Labeo rohita ROHU_036314 (Tubulin beta chain)

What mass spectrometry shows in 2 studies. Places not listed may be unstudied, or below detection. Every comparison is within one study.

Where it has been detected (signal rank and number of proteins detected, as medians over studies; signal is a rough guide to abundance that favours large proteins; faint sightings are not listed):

  kidney; rank 15 of 820 (1 study)
  intestine; rank 28 of 2000 (1 study)
  kidney (Labeo rohita with Edwardsiella tarda); rank 17 of 660 (1 study)